Whole-body proteome of Bombyx mori pupae three days after pupation (rows 1–356 of 2495)

Silkworm (Bombyx mori) pupae were removed from their cocoons three days after pupation, frozen and milled whole, then analysed by gel-based shotgun proteomics. During the pupal stage larval tissues are broken down and adult structures, including flight muscles, are built, largely fuelled by storage proteins that the larva accumulated in its fat body and hemolymph.

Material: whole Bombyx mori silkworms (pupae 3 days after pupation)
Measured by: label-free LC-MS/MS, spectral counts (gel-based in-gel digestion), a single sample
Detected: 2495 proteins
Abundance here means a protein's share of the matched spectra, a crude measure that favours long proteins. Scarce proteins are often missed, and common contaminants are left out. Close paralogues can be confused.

SP1 (Sex-specific storage-protein 1)  2.1%
I (Apolipophorin protein)  1.9%
A0A8R2HSD0 (Nesprin-1)  1.2%
733005 (Arylphorin)  1.1%
E5EVW2 (30K protein 2)  0.83%
A0A8R2M4Q3 (Microtubule-actin cross-linking factor 1)  0.75%
A0A8R2QX74 (Myosin heavy chain, muscle)  0.72%
P09334 (Low molecular mass lipoprotein PBMHP-6)  0.7%
LP4 (Low molecular mass lipoprotein 4)  0.6%
100862800 (Arylphorin)  0.55%
A0A8R2M4E2 (Hemolin)  0.49%
692564 (Transferrin)  0.48%
A0A8R2M827 (Vitellogenin)  0.48%
A0A8R2R2V0 (Titin)  0.47%
A0A8R2C711 (Spectrin alpha chain)  0.41%
P09335 (Low molecular mass lipoprotein PBMHP-12)  0.38%
A0A8R2M7B4 (Karst)  0.36%
A0A8R2M820 (Hemolin)  0.34%
P07836 (Actin, muscle-type A1)  0.32%
LP3 (Low molecular mass lipoprotein 3)  0.32%
Bmkettin (KETTIN)  0.32%
bmtub2 (Tubulin beta chain)  0.28%
A0A8R2M5C9 (FERM domain-containing protein)  0.27%
P98092 (Hemocytin)  0.27%
A0A8R2QZ55 (Myosin heavy chain, non-muscle)  0.27%
101743290 (Vitellogenin domain-containing protein)  0.27%
Q27451 (Phenoloxidase subunit 1)  0.26%
692387 (GH18 domain-containing protein)  0.25%
692373 (Delta-aminolevulinic acid dehydratase)  0.25%
101743494 (C-1-tetrahydrofolate synthase, cytoplasmic)  0.25%
Q9BLG6 (tyrosinase)  0.25%
tef2 (Translation elongation factor 2)  0.25%
692894 (Dumpy)  0.24%
A0A8R2R5N8 (ATP-citrate synthase)  0.24%
100233163 (Clathrin heavy chain)  0.24%
A0A8R2R021 (Spectrin beta chain)  0.24%
A0A8R2AQY1 (Uncharacterized protein)  0.23%
Hsp83 (Heat shock protein 83)  0.23%
101743323 (Lamin Dm0)  0.23%
101737960 (GB1/RHD3-type G domain-containing protein)  0.23%
P52273 (Tubulin alpha chain)  0.23%
A0A8R2M506 (Talin-1)  0.22%
A0A8R1WIL6 (Alpha-actinin, sarcomeric)  0.22%
BmHSC70-4 (Heat shock 70 kDa protein cognate 4)  0.22%
100174848 (Paramyosin)  0.21%
Q967V9 (Chymotrypsin inhibitor CI-8A)  0.21%
A0A8R2C5A0 (Inter-alpha-trypsin inhibitor heavy chain H4-like)  0.2%
693059 (Elongation factor 1-alpha)  0.2%
P80034 (Antichymotrypsin-2)  0.19%
A0A8R1WN18 (Moesin/ezrin/radixin homolog 1)  0.19%
Q1HPT1 (ATP synthase subunit beta)  0.19%
A0A8R1WJ54 (Trifunctional purine biosynthetic protein adenosine-3)  0.19%
A0A8R2QUL6 (K Homology domain-containing protein)  0.18%
ter94 (vesicle-fusing ATPase)  0.18%
BmGAPDH (Glyceraldehyde-3-phosphate dehydrogenase)  0.18%
A0A8R2LYW9 (Laminin subunit alpha)  0.18%
692624 (Apolipoprotein D)  0.17%
100146102 (30K protein 8)  0.17%
AK (arginine kinase)  0.17%
A0A8R2R5Q3 (tyrosinase)  0.16%
100037424 (H(+)-transporting two-sector ATPase)  0.16%
A0A8R2APB7 (Peptidase M20 dimerisation domain-containing protein)  0.16%
100144545 (Alpha-1,4 glucan phosphorylase)  0.16%
A0A8R2M8N6 (Vinculin)  0.16%
PPBP2 (Paralytic peptide binding protein 2)  0.16%
A0A8R2ATZ6 (Achaete scute target 1)  0.16%
A0A8R2G963 (Hemolin)  0.16%
A0A8R2C5E0 (Cysteine proteinase)  0.16%
A0A8R2M567 (Dynein heavy chain, cytoplasmic)  0.16%
E7E2K2 (Saposin-like protein)  0.15%
100141460 (GH18 domain-containing protein)  0.15%
A0A8R1WHM5 (Peptidase C1A papain C-terminal domain-containing protein)  0.15%
A0A8R2ANH2 (Perilipin-4-like)  0.15%
A0A8R2C8Y4 (Arylphorin subunit alpha)  0.15%
eno1 (Enolase)  0.15%
A0A8R1WNH8 (Phosphoribosylformylglycinamidine synthase)  0.15%
692823 (Isocitrate dehydrogenase)  0.15%
A4 (Actin, cytoplasmic A4)  0.15%
A0A8R2HNV9 (Bifunctional purine biosynthesis protein ATIC)  0.15%
A0A8R1WHX8 (Pyruvate carboxylase)  0.14%
CAT (Catalase)  0.14%
chiB4 (chitinase)  0.14%
C4PAW6 (Hemolin)  0.14%
BmMal1 (alpha-glucosidase)  0.14%
692627 (beta-glucosidase)  0.14%
101743498 (Endoplasmin-like protein)  0.14%
100101182 (Malic enzyme)  0.14%
A0A8R2DL95 (Elongation factor 1-gamma)  0.13%
101743240 (Aminopeptidase)  0.13%
A0A8R2AJ07 (E1 ubiquitin-activating enzyme)  0.13%
100329149 (Beta-ureidopropionase)  0.13%
O01678 (Fatty acid synthase)  0.13%
A0A8R2AHC4 (Apolipophorins)  0.13%
A0A8R2M4A7 (10-formyltetrahydrofolate dehydrogenase)  0.13%
732910 (Phosphoribosylaminoimidazole carboxylase)  0.13%
A0A8R2R269 (Cubilin)  0.13%
Dicer-2 (DICER-2)  0.13%
A0A8R2M032 (Beta-hexosaminidase)  0.12%
A0A8R1WNA8 (Alanine--glyoxylate aminotransferase 2, mitochondrial)  0.12%
BmChiR1 (Chitinase-related protein 1)  0.12%
Tudor-SN (Staphylococcal nuclease domain-containing protein 1)  0.12%
H9B436 (30K protein 3)  0.12%
PDI (Protein disulfide-isomerase)  0.12%
692848 (transketolase)  0.12%
100101164 (Isocitrate dehydrogenase)  0.12%
101745887 (Aminopeptidase)  0.12%
101744569 (T-complex protein 1 subunit gamma)  0.12%
A0A8R2QWV3 (Alpha-mannosidase)  0.12%
778467 (Fructose-bisphosphate aldolase)  0.12%
A0A8R2RC78 (Filamin-A)  0.12%
692926 (ATP synthase subunit alpha)  0.12%
100302733 (Calcium-transporting ATPase)  0.12%
100302607 (Beta-galactosidase)  0.12%
A0A8R1WGP0 (Counting factor associated protein D)  0.12%
H9JIQ1 (Protein mesh)  0.12%
101745499 (Peroxisomal multifunctional enzyme type 2)  0.12%
692781 (Eukaryotic initiation factor 4A)  0.12%
A0A8R2R2F9 (Fatty acid synthase)  0.11%
693043 (30K protein 7)  0.11%
ANT (ADP/ATP translocase)  0.11%
100286769 (Nidogen)  0.11%
692381 (Annexin)  0.11%
101737755 (Uncharacterized protein)  0.11%
BmGOGAT (glutamate synthase (NADH))  0.11%
H2B-L (Histone H2B)  0.11%
A0A8R2LWU6 (Calponin-homology (CH) domain-containing protein)  0.11%
A0A8R1WKK3 (Laminin subunit beta-2)  0.11%
erp57 (Protein disulfide-isomerase)  0.11%
A0A8R2M5H8 (Uncharacterized protein)  0.11%
H4-L (Histone H4)  0.11%
A0A8R2R4F1 (ZP domain-containing protein)  0.11%
A0A8R2LXK8 (Vacuolar protein sorting-associated protein 13)  0.11%
101741707 (Heat shock protein 60)  0.11%
692631 (glutathione transferase)  0.11%
Bmcce-5bl (Carboxyl/cholinesterase 5BL)  0.11%
101744771 (CHK kinase-like domain-containing protein)  0.11%
692939 (glutamate dehydrogenase)  0.11%
A0A8R2LWT0 (Prolyl endopeptidase)  0.11%
101743496 (glutamine--fructose-6-phosphate transaminase (isomerizing))  0.11%
A0A8R1WG29 (Uncharacterized protein)  0.11%
A0A8R2M1S6 (TOG domain-containing protein)  0.11%
A0A8R1WK16 (Saccharopine dehydrogenase (NAD(+), L-glutamate-forming))  0.11%
100379186 (Coatomer subunit alpha)  0.11%
A0A8R2APM8 (Eukaryotic translation initiation factor 3 subunit A)  0.11%
A0A8R2AM35 (26S proteasome non-ATPase regulatory subunit 1)  0.1%
Hsp20.4 (Heat shock protein hsp20.4)  0.1%
Q1HPQ0 (Tropomyosin-2)  0.1%
SFPQ (Splicing factor proline-and glutamine-rich)  0.1%
732947 (Carboxylesterase)  0.1%
778465 (14-3-3 protein epsilon)  0.1%
692913 (Troponin T)  0.1%
692659 (Large ribosomal subunit protein uL4 C-terminal domain-containing protein)  0.1%
101735775 (30K protein 24)  0.1%
692975 (Serine hydroxymethyltransferase)  0.1%
A0A8R2LUC2 (RRM domain-containing protein)  0.098%
A0A8R2R963 (Cadherin domain-containing protein)  0.098%
bGRP3 (Beta-1,3-glucan recognition protein 3)  0.098%
A0A8R2M1F3 (Ketosynthase family 3 (KS3) domain-containing protein)  0.098%
100101183 (Enoyl reductase (ER) domain-containing protein)  0.098%
Q2F6C2 (T-complex protein 1 subunit beta)  0.098%
101742623 (Cytosol aminopeptidase domain-containing protein)  0.098%
A0A8R2DL96 (Ribosome-binding protein 1)  0.098%
BmAcer (Angiotensin-converting enzyme)  0.098%
A0A8R2APR7 (T-complex protein 1 subunit eta)  0.098%
100144600 (Kinesin-like protein)  0.098%
A0A8R2AQ67 (NADP-dependent oxidoreductase domain-containing protein)  0.098%
A0A8R1WHV7 (Uncharacterized protein)  0.096%
A0A8R1WK63 (Pyruvate kinase)  0.096%
A0A8R2G9A0 (Tripeptidyl-peptidase 2)  0.096%
BmGlcNAcase2 (Beta-hexosaminidase)  0.096%
A0A8R2HP68 (Bifunctional glutamate/proline--tRNA ligase)  0.096%
A0A8R1WL36 (Aconitate hydratase, mitochondrial)  0.094%
A0A8R2AHW0 (Trehalose-6-phosphate synthase)  0.094%
692889 (Mitochondrial aldehyde dehydrogenase)  0.094%
101738901 (Ornithine aminotransferase)  0.094%
BmMal2 (alpha-glucosidase)  0.091%
A0A8R2AIQ6 (Bleomycin hydrolase)  0.091%
693100 (Serpin domain-containing protein)  0.091%
692517 (Glycerol-3-phosphate dehydrogenase)  0.091%
A0A8R2M0T7 (Venom dipeptidyl peptidase 4)  0.091%
PAbp (Polyadenylate-binding protein)  0.089%
A0A8R2R243 (Glycogen debranching enzyme)  0.089%
692625 (Collagen IV NC1 domain-containing protein)  0.089%
A0A8R1WH06 (BRO1 domain-containing protein)  0.089%
I3VR78 (Aminopeptidase)  0.089%
A0A8R2LTP7 (Hemolin)  0.089%
Q1HQA4 (Very low-density lipoprotein receptor isoform 3)  0.089%
101739156 (Glucosidase II subunit alpha)  0.089%
101737646 (Citrate synthase)  0.089%
A0A8R1WGK2 (Lethal giant larvae homologue 2 domain-containing protein)  0.089%
101742225 (GB1/RHD3-type G domain-containing protein)  0.089%
UBI1 (Ubiquitin-ribosomal protein eL40 fusion protein)  0.087%
A0A8R2C6P0 (Ubiquitin carboxyl-terminal hydrolase 7)  0.087%
100037422 (Vacuolar proton pump subunit B)  0.087%
692833 (Perilipin)  0.087%
hyi (Putative hydroxypyruvate isomerase)  0.087%
101746460 (Glucosamine-6-phosphate isomerase)  0.087%
A0A8R2AMY0 (Vitellogenin domain-containing protein)  0.087%
101739960 (Dipeptidyl peptidase 3)  0.087%
791084 (T-complex protein 1 subunit theta)  0.087%
A0A8R1WK45 (Importin N-terminal domain-containing protein)  0.087%
A0A8R2R4Z5 (Extended synaptotagmin-2)  0.085%
A0A8R2M8Z1 (Eukaryotic translation initiation factor 4 gamma 3-like)  0.085%
A0A8R2ALQ3 (Laminin subunit gamma-1)  0.085%
100101186 (Nucleoside diphosphate kinase)  0.085%
B9X255 (Angiotensin-converting enzyme)  0.085%
P21894 (Alanine--tRNA ligase, cytoplasmic)  0.085%
101735876 (3DE-3beta-reductase)  0.085%
BmorCPG13 (Putative cuticle protein)  0.082%
JHE (Carboxylic ester hydrolase)  0.082%
A0A8R2DKH8 (AAA+ ATPase domain-containing protein)  0.082%
Q1HPK3 (Transaldolase)  0.082%
692828 (V-type proton ATPase subunit C)  0.082%
101745384 (97 kDa heat shock protein)  0.082%
A0A8R2AUL4 (Sarcosine dehydrogenase, mitochondrial)  0.082%
A0A8R2R4L7 (Cytosolic beta-glucosidase)  0.082%
101743807 (T-complex protein 1 subunit epsilon)  0.082%
A0A8R2R0R9 (Uncharacterized protein)  0.08%
692632 (Apolipophorin-III)  0.08%
A0A8R2M2L1 (fumarate hydratase)  0.08%
778462 (Glucose-6-phosphate isomerase)  0.078%
A0A8R2M9J4 (Class II aldolase/adducin N-terminal domain-containing protein)  0.078%
A0A8R2LZA7 (Nucleoprotein TPR)  0.078%
A0A8R1WNQ0 (26S proteasome non-ATPase regulatory subunit 2)  0.078%
A0A8R1WP08 (Dolichyl-diphosphooligosaccharide--protein glycosyltransferase subunit 1)  0.078%
A0A8R1WID8 (Aspartate aminotransferase)  0.078%
692964 (Phosphoserine aminotransferase)  0.078%
A0A8R2AHL9 (Ubiquitin carboxyl-terminal hydrolase)  0.078%
A0A8R2LTC3 (Collagen IV NC1 domain-containing protein)  0.078%
101741966 (Multifunctional fusion protein)  0.078%
A0A8R2LU12 (Very long-chain specific acyl-CoA dehydrogenase, mitochondrial)  0.078%
Q1HPU0 (Tropomyosin-1)  0.075%
A0A8R2DQS8 (Carboxylic ester hydrolase)  0.075%
A0A8R2QUM7 (RRM domain-containing protein)  0.075%
692638 (thioredoxin-dependent peroxiredoxin)  0.075%
692820 (Trifunctional enzyme subunit alpha, mitochondrial)  0.075%
APN (Aminopeptidase)  0.075%
A0A8R2AL68 (Peptidase S1 domain-containing protein)  0.075%
692374 (Carboxylic ester hydrolase)  0.075%
732870 (26S proteasome regulatory subunit 6B)  0.075%
RpL3 (Ribosomal protein L3)  0.075%
A0A8R2AUN3 (Phosphoglycerate kinase)  0.075%
A0A8R2QV10 (Hemolin)  0.075%
A0A8R2M6D0 (Fibrillin-2-like)  0.075%
A0A8R1WL72 (AP complex subunit beta)  0.075%
Q64FN2 (Small ribosomal subunit protein eS1)  0.075%
101746297 (Hypoxia up-regulated protein 1)  0.075%
A0A8R2GDZ6 (TATA-binding protein interacting (TIP20) domain-containing protein)  0.073%
A0A8R2LZP2 (TOG domain-containing protein)  0.073%
IHoP (Homeostasis protein)  0.073%
733086 (Eukaryotic translation initiation factor 3 subunit C)  0.073%
692968 (Small ribosomal subunit protein RACK1)  0.073%
733031 (ATPase V1 complex subunit H C-terminal domain-containing protein)  0.073%
101746307 (Peptidase M24 domain-containing protein)  0.073%
CRT (Calreticulin)  0.073%
101742382 (T-complex protein 1 subunit alpha)  0.073%
732869 (Aspartate aminotransferase)  0.073%
100101173 (Adenosylhomocysteinase)  0.073%
A0A8R2HLW7 (RNA helicase)  0.073%
733024 (26S proteasome regulatory ATPase subunit 10B)  0.071%
A0A8R2LY49 (alanine transaminase)  0.071%
778502 (Eukaryotic initiation factor 5C)  0.071%
A0A8R2DPA1 (Glycine cleavage system P protein)  0.071%
A0A8R2HNI6 (Gelsolin-like domain-containing protein)  0.071%
A0A8R2GBH3 (Uncharacterized protein)  0.071%
692952 (Malate dehydrogenase)  0.071%
A0A8R1WKH8 (Uncharacterized protein)  0.071%
A0A8R2M9R1 (MICOS complex subunit MIC60)  0.071%
RpS3 (40S ribosomal protein S3)  0.071%
A0A8R1WES0 (Proteasome subunit alpha type)  0.071%
A0A8R1WGX6 (Cytoplasmic aconitate hydratase)  0.071%
P09338 (Low molecular mass lipoprotein PBMHPC-23)  0.071%
101739703 (Voltage-dependent anion-selective channel protein 3)  0.071%
A0A8R2RBW7 (Hydroxylysine kinase)  0.071%
778476 (Myofilin variant A)  0.071%
A0A8R2C8T5 (PX domain-containing protein)  0.071%
A0A8R2LWW5 (DNA repair protein RAD50)  0.071%
RpP0 (60S acidic ribosomal protein P0)  0.071%
A0A8R2R8L1 (2-oxoglutarate dehydrogenase complex component E1)  0.071%
733021 (ribose-phosphate diphosphokinase)  0.071%
A0A8R2R505 (UDP-glucose:glycoprotein glucosyltransferase)  0.071%
733001 (Phenoloxidase-activating factor 2)  0.069%
100141431 (Carboxylic ester hydrolase)  0.069%
101747034 (26S proteasome regulatory subunit 8)  0.069%
FKBP45 (FK506-binding protein)  0.069%
A0A8R2AKJ3 (Glutamine synthetase)  0.069%
101746211 (PCI domain-containing protein)  0.069%
lark (Lark-PA)  0.069%
ald1 (Aldo-keto reductase)  0.069%
A0A8R2GAR6 (1,4-alpha-glucan branching enzyme)  0.069%
A0A8R2R0G2 (TSP C-terminal domain-containing protein)  0.069%
A0A8R2AK78 (AAA+ ATPase domain-containing protein)  0.069%
A0A8R1WL78 (Cytosolic purine 5'-nucleotidase)  0.069%
101735320 (PCI domain-containing protein)  0.069%
100101180 (Actin-depolymerizing factor 1)  0.069%
101741848 (Protein phosphatase PP2A regulatory subunit A)  0.066%
H9JU86 (Poxin)  0.066%
692900 (Proteasome 26S non-ATPase subunit 12)  0.066%
bmphgdh (D-3-phosphoglycerate dehydrogenase)  0.066%
RpL5 (Large ribosomal subunit protein uL18)  0.066%
101738804 (Rab GDP dissociation inhibitor)  0.066%
A0A8R1WFA7 (Uncharacterized protein)  0.066%
101745847 (DUF1907 domain-containing protein)  0.066%
692608 (Dihydrolipoyl dehydrogenase)  0.066%
692884 (2-hydroxyacyl-CoA lyase)  0.066%
PGLYM (Phosphoglycerate mutase)  0.066%
A0A8R2AM72 (Uncharacterized protein)  0.066%
GST sigma (glutathione transferase)  0.066%
A0A8R2AKK8 (Dolichyl-diphosphooligosaccharide--protein glycosyltransferase subunit 2)  0.066%
A0A8R2AJ50 (N-acetylneuraminate lyase)  0.066%
A0A8R2LXT5 (thioredoxin-disulfide reductase (NADPH))  0.066%
GST delta (Glutathione S-transferase delta)  0.066%
A0A8R2AI39 (Actin-interacting protein 1)  0.066%
A0A8R2AMG8 (Delta-1-pyrroline-5-carboxylate synthase)  0.066%
733019 (Peptidyl-prolyl cis-trans isomerase)  0.066%
A0A8R2AGM7 (Inorganic pyrophosphatase)  0.066%
101742213 (Heat shock protein 70-5)  0.066%
732949 (Ferritin)  0.066%
A0A8R2G865 (Carboxylic ester hydrolase)  0.064%
100270778 (Venom dipeptidyl peptidase 4)  0.064%
A0A8R1WMI8 (Uncharacterized protein)  0.064%
BmFABP1 (Fatty acid-binding protein, muscle)  0.064%
Bmat1 (Putative acetyl transferase)  0.064%
PPAE (Phenoloxidase-activating enzyme)  0.064%
692796 (Chaperonin subunit 6a zeta)  0.064%
101745537 (Regucalcin)  0.064%
101742094 (Spermidine synthase)  0.064%
AACT_Bm (acetyl-CoA C-acetyltransferase)  0.064%
A0A8R2LZJ5 (Xaa-Pro aminopeptidase ApepP)  0.064%
BmorCPR68 (Putative cuticle protein)  0.064%
101737924 (Probable arginine--tRNA ligase, cytoplasmic)  0.064%
BmSDH-2 (Sorbitol dehydrogenase)  0.064%
A0A8R2G765 (4-hydroxyphenylpyruvate dioxygenase)  0.064%
BmorCPG12 (Putative cuticle protein)  0.064%
101746744 (UDP-N-acetylglucosamine diphosphorylase)  0.064%
BmMBP (Multi-binding protein)  0.064%
101744256 (26S proteasome regulatory subunit 7)  0.064%
101738705 (Glycine N-methyltransferase)  0.064%
A0A8R2LYN6 (EGF-like domain-containing protein)  0.062%
A0A8R1WJG5 (LIM zinc-binding domain-containing protein)  0.062%
100379188 (Coatomer subunit beta)  0.062%
A0A8R2DQ58 (Thioredoxin domain-containing protein)  0.062%
A0A8R2AJ51 (CRAL-TRIO domain-containing protein)  0.062%
101742458 (Nucleolar protein 58)  0.062%
H9B448 (30kDa protein)  0.062%
101735567 (26S proteasome non-ATPase regulatory subunit 6)  0.062%
A0A8R2APL8 (CN hydrolase domain-containing protein)  0.062%
693082 (Fumarylacetoacetase)  0.062%
692573 (Serpin domain-containing protein)  0.062%
Hsp21.4 (Heat shock protein hsp21.4)  0.062%
692452 (30K protein 9)  0.062%
A0A8R1WIF6 (Argininosuccinate synthase)  0.062%
101745599 (Probable enoyl-CoA hydratase, mitochondrial)  0.062%
692688 (Serpin-5)  0.062%
A0A8R1XEL9 (N-acyl-aliphatic-L-amino acid amidohydrolase)  0.062%
A0A8R2C940 (Succinyl-CoA:3-ketoacid-coenzyme A transferase)  0.062%

Hemolymph storage proteins lead the list: sex-specific storage protein 1, arylphorins, apolipophorin and 30K lipoproteins, reflecting reserves carried over from the larva. Large cytoskeletal and muscle proteins (titin, kettin, nesprin, muscle myosin, spectrins, paramyosin) also rank high, consistent with muscle remodelling, though ranking by spectral counts favours very large proteins. Because the whole animal was sampled, hemolymph proteins such as transferrin, hemolin and phenoloxidase contribute to the profile.